**PA14_07660, UPF0229 protein PA14_07660 in Pseudomonas aeruginosa**

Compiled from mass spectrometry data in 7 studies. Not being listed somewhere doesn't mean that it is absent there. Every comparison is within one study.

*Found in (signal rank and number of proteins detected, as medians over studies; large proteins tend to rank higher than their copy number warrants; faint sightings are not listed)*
cultured cells: rank 680 of 2600 (6 studies, 260 to 1500)

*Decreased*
nutrient-replete growth vs 48 h nitrogen starvation [Pseudomonas aeruginosa UCBPP-PA14 cells in MOPS minimal medium]: 8.8× (n=4)
3 h vs 1 h of growth [Pseudomonas aeruginosa PA14 liquid cultures]: 2.4× (n=4)